## Mus musculus Map3k4, Mitogen-activated protein kinase kinase kinase 4 [O08648]

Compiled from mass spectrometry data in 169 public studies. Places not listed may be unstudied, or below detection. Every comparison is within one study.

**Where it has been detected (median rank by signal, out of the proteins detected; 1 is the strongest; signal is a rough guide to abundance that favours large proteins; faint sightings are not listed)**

- mini-oocytes | no. 860 of 6000 (1 study)
- iKras PDAC cells | no. 820 of 5100 (1 study)
- cortical astrocytes | no. 1000 of 6500 (1 study)
- NSC-34 cells | no. 1000 of 6300 (1 study)
- MH22a cells | no. 1100 of 6300 (1 study)
- N9 microglia | no. 1300 of 6300 (1 study)
- B16-F10 cells | no. 1400 of 7400 (1 study)
- spermatogonia | no. 1600 of 5900 (2 studies, 1200 to 2000)
- embryo head | no. 2100 of 7400 (1 study)
- cultured microglia | no. 2100 of 7000 (1 study)
- anterior presomitic mesoderm | no. 2200 of 7500 (1 study)
- podocytes | no. 2200 of 7400 (1 study)
- ML-1 cells | no. 2200 of 7000 (1 study)
- somites | no. 2300 of 7500 (1 study)
- C2C12 cells | no. 2300 of 7200 (1 study)
- posterior presomitic mesoderm | no. 2400 of 7400 (1 study)
- glomeruli | no. 2700 of 9700 (1 study)
- GT1-7 cells | no. 1700 of 3700 (1 study)
- cortex | no. 2300 of 6700 (1 study)
- E0771 cells | no. 2200 of 6000 (1 study)
- B16 cells | no. 2200 of 5600 (1 study)
- activated CD4+ T cells | no. 2000 of 4600 (2 studies, 1700 to 2400)
- full-grown oocytes | no. 2000 of 4200 (1 study)
- spermatocytes | no. 2600 of 7000 (1 study)
- blood myeloid cells | no. 2400 of 6000 (1 study)
- Th2 cells | no. 2800 of 7200 (2 studies, 2100 to 3400)
- cardiomyocytes | no. 2000 of 3500 (2 studies, 370 to 3600)
- embryo | no. 2600 of 5700 (1 study)
- head | no. 2600 of 5800 (1 study)
- cortical GFP-negative cells | no. 2400 of 4700 (1 study)
- cortical neurons | no. 2900 of 6700 (2 studies, 2900 to 3000)
- brain | no. 2900 of 6500 (14 studies, middle half 2300 to 3800)
- diaphragm | no. 2900 of 6100 (1 study)
- ovary | no. 3300 of 7900 (1 study)
- testis | no. 3200 of 7200 (3 studies, 2700 to 3300)
- spinal cord neural stem cells | no. 2700 of 5400 (1 study)
- lung adenocarcinoma cells | no. 2800 of 5500 (1 study)
- dorsal root ganglion | no. 3600 of 8800 (2 studies, 2700 to 4500)
- striatum | no. 3300 of 7200 (4 studies, 2600 to 5500)
- paw skin | no. 3400 of 6900 (2 studies, 2900 to 3800)
- colon epithelial cells | no. 3500 of 7300 (2 studies, 3100 to 3800)
- retinal progenitor cells | no. 2800 of 4700 (1 study)
- cardiac outflow tract | no. 3200 of 6200 (1 study)
- NIH-3T3 cells | no. 3500 of 6800 (2 studies, 3200 to 3800)
- embryonic stem cells | no. 3200 of 5700 (11 studies, middle half 2900 to 3500)
- midbrain | no. 3100 of 5100 (1 study)
- retina | no. 3700 of 7300 (1 study)
- lung tumor | no. 3200 of 5500 (1 study)
- blood progenitor cells | no. 4000 of 8300 (1 study)
- hippocampus | no. 3600 of 6700 (9 studies, middle half 3100 to 3900)
- bone marrow-derived macrophages | no. 3700 of 7000 (2 studies, 3600 to 3700)
- cerebral cortex | no. 3600 of 6800 (3 studies, 3200 to 4300)
- kidney | no. 3700 of 6800 (5 studies, 3300 to 5100)
- hypothalamus | no. 3700 of 6600 (4 studies, 2100 to 4600)
- heart left ventricle | no. 3200 of 5000 (1 study)
- pancreatic islets | no. 4200 of 8500 (2 studies, 3200 to 5200)
- LLC cells | no. 3400 of 5500 (1 study)
- gastruloids | no. 3200 of 5000 (1 study)
- IMG microglial cells | no. 4100 of 7700 (2 studies, 3700 to 4400)
- immortalized bone marrow-derived macrophages | no. 3300 of 5100 (1 study)
- neocortex | no. 3400 of 5100 (1 study)
- cerebellum | no. 3900 of 6700 (2 studies, 3500 to 4200)
- T cells | no. 4100 of 7400 (1 study)
- lymph node T cells | no. 4000 of 7000 (1 study)
- fibroblasts | no. 4300 of 7900 (1 study)
- microglia | no. 4100 of 7300 (2 studies, 1600 to 6600)
- liver | no. 4000 of 7000 (15 studies, middle half 3500 to 4400)
- embryonic fibroblasts | no. 4000 of 6900 (8 studies, middle half 3500 to 4600)
- MIN6 cells | no. 4500 of 8300 (1 study)
- CD8+ T cells | no. 4200 of 7200 (4 studies, 2200 to 4800)
- sciatic nerve | no. 4100 of 7000 (3 studies, 4100 to 4500)
- bone marrow inflammatory monocytes | no. 4000 of 6700 (1 study)
- MutuDC cells | no. 4000 of 6400 (1 study)
- kidney tubules | no. 4100 of 6600 (1 study)
- CGR8 cells | no. 4000 of 6000 (1 study)
- CD4+ T cells | no. 4400 of 7100 (3 studies, 3500 to 5400)
- primary neurons | no. 5200 of 9200 (1 study)
- hippocampal neurons | no. 4700 of 7300 (2 studies, 4100 to 5400)
- spinal cord macrophages | no. 5100 of 8400 (1 study)
- hepatoma cells | no. 5200 of 8600 (1 study)
- thoracic aorta | no. 5000 of 7900 (1 study)
- lung fibroblasts | no. 4700 of 7100 (1 study)
- subcutaneous adipose tissue | no. 5300 of 8700 (1 study)
- spleen | no. 5100 of 7800 (2 studies, 4500 to 5600)
- visceral adipose tissue | no. 5400 of 8700 (1 study)
- pluripotent stem cells | no. 4900 of 7000 (1 study)
- pancreas | no. 5200 of 7900 (1 study)

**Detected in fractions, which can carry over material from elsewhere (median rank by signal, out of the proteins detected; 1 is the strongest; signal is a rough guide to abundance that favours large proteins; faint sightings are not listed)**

- hippocampus, cytosol | no. 1100 of 7800 (1 study)
- cerebral cortex, cytosol | no. 1400 of 8200 (1 study)
- brain endothelial cells, extracellular vesicles | no. 1300 of 4900 (1 study)
- bone marrow, cytoplasm | no. 1800 of 8000 (1 study)
- cerebral cortex, synaptosomes | no. 2100 of 8100 (1 study)
- C2C12 cells, cytoplasm | no. 2000 of 6900 (1 study)
- hippocampus, synaptosomes | no. 2400 of 8100 (1 study)

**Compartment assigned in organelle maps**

- cytoplasm | liver

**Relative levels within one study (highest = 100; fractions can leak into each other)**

- brain 100, kidney 58, liver 53
- fractions of neural stem cells: cytosol 100, whole 67, nucleus 20

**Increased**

- 48 h of epiblast-like cell induction vs untreated [mouse embryonic stem cells (E14TG2a) differentiated towards epiblast-like cells]: 1.5-fold (n=4)
- 72 h of epiblast-like cell induction vs untreated [mouse embryonic stem cells (E14TG2a) differentiated towards epiblast-like cells]: 2.2-fold (n=4)
- epiblast-like stem cells (72 h) vs 2iL ground state [mouse E14Tg2a embryonic stem cells]: 1.6-fold (n=3)
- 72 h vs 0 h [mouse embryonic stem cell-derived gastruloids]: 1.6-fold (n=3)
- Alpk3 W1538X mutant (control AAV9) vs wild type [hearts of adult C57BL/6J mice]: 1.5-fold (n=5)
- ethanol vs untreated, in wild-type cells [mouse kidney medullary (KM) cells]: quantified only in WT EtOH (n=3)
- hepatocyte-specific Atg7 knockout vs control [cytoplasmic fraction of livers from 3-month-old C57BL/6 mice]: 2.4-fold
- 4F mini-oocytes (day 21) vs in vivo fully grown oocytes [oocyte-like cells (mini-oocytes) induced in culture from mouse embryonic stem cells vs fully grown oocytes collected from ovaries of mice]: 4.5-fold (n=3)
- 8F mini-oocytes (day 21) vs in vivo fully grown oocytes [oocyte-like cells (mini-oocytes) induced in culture from mouse embryonic stem cells vs fully grown oocytes collected from ovaries of mice]: 3.5-fold (n=3)
- postnatal day 5 vs day 2 [oocytes isolated from mouse ovaries]: 2.1-fold (n=6)
- round spermatids vs late diplotene spermatocytes [sorted male germ cells from mouse testis]: 3.7-fold (n=3)

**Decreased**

- LPS and IL-4 (24 h) vs naive [CD19+ B cells sorted from lymph nodes of adult C57BL/6 mice]: 2.3-fold (n=3)
- mTOR inhibitor (5 days) vs normal E4.5 [single pre-implantation mouse embryos]: quantified only in E4.5 normal (n=4)
- CD3/CD28 activation for 24 h vs non-stimulated, empty vector [primary CD4+ T cells from mice transduced with an empty vector]: 1.7-fold (n=4)
- CD3/CD28 activation for 48 h vs non-stimulated, empty vector [primary CD4+ T cells from mice transduced with an empty vector]: 1.6-fold (n=4)
- CRM12 C. rodentium-attached cells (6 dpi) vs uninfected [EpCAM+ colonic epithelial cells sorted from distal colon of C57BL/6 mice]: 1.5-fold (n=3)
- day 21 vs day 7 of osteogenic differentiation [matrix vesicles isolated from extracellular matrix of MC3T3-E1 mouse osteoblast cultures]: 3-fold (n=3)
- osmotic stress (sucrose 450 mosm/L, 24 h) vs control medium, both Bpgm knockdown [mouse embryonic fibroblast (MEF) cells]: 1.7-fold (n=5)
- postnatal day 15 vs day 10 [oocytes isolated from mouse ovaries]: 3.7-fold (n=6)
- postnatal day 21 vs day 15 [oocytes isolated from mouse ovaries]: 1.6-fold (n=6)
- fluvastatin pre-treatment vs none, both LPS + IL-4 in cholesterol-free medium [splenic B cells from adult C57BL/6J mice]: 1.9-fold (n=4)

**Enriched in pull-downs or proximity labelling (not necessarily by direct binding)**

- Avi-PLEKHS1 pull-down vs untagged control pull-down, Pten knockout [streptavidin pull-downs from prostate of mice]: 3-fold (n=3)
- R3 peptide pull-down vs A3 control peptide pull-down [pull-downs with biotinylated peptides from sciatic nerve axoplasm of mice]: quantified only in R3 peptide (n=3)
- R4 peptide pull-down vs N4 control peptide pull-down [pull-downs with biotinylated peptides from sciatic nerve axoplasm of mice]: quantified only in R4 peptide (n=3)

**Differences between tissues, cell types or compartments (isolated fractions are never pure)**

- BFP-positive vs reporter-negative cells [FACS-sorted cells from mouse embryonic stem cell-derived gastruloids]: 1.7-fold lower (n=3)
- kidney vs brain [Mus musculus]: 1.7-fold lower (n=2)
- liver vs brain [Mus musculus]: 1.9-fold lower (n=2)
- nucleus vs whole cell input [mouse neural stem cells]: 3.4-fold lower (n=4)
- nucleus vs cytosol [mouse neural stem cells]: 5-fold lower (n=4)

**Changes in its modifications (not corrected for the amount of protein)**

- S1126 phosphorylation (O08648): chronic insulin vs untreated, both insulin-stimulated [mouse 3T3-L1 adipocytes differentiated in culture]: 1.6-fold lower (n=4)
- S1126 phosphorylation (O08648): dexamethasone vs untreated, both insulin-stimulated [mouse 3T3-L1 adipocytes differentiated in culture]: 2.1-fold lower (n=4)
- S1126 phosphorylation (O08648): dexamethasone vs untreated, both unstimulated [mouse 3T3-L1 adipocytes differentiated in culture]: 2.7-fold lower (n=4)
- S1241 phosphorylation (O08648): dexamethasone vs untreated, both unstimulated [mouse 3T3-L1 adipocytes differentiated in culture]: 1.8-fold lower (n=4)
- S1241 phosphorylation (O08648): pilocarpine-induced status epilepticus vs mock treatment, both 4 h after, diazepam given to both [hippocampus of adult male C57BL/6N mice]: 1.4-fold higher (n=4)
- S1241 phosphorylation (O08648): pilocarpine-induced status epilepticus vs mock treatment, both 24 h after, diazepam given to both [hippocampus of adult male C57BL/6N mice]: 1.4-fold higher (n=4)
- S449 phosphorylation (O08648): Ybx1 shRNA knockdown vs non-targeting shRNA [mouse Ba/F3 pro-B cells expressing JAK2 V617F]: 1.5-fold higher (n=4)
- S492 phosphorylation (O08648): etoposide (0.5 µM, 4 h) vs untreated [mouse embryonic stem cells grown in SILAC medium]: 1.6-fold higher (n=2)
- T112 phosphorylation (O08648): JAK2 V617F vs wild-type JAK2, both untreated [mouse Ba/F3 pro-B cells expressing JAK2]: 2.3-fold lower (n=4)
- T112 phosphorylation (O08648): ruxolitinib and EPO vs EPO alone, wild-type JAK2 [mouse Ba/F3 pro-B cells expressing JAK2]: 2.2-fold higher (n=4)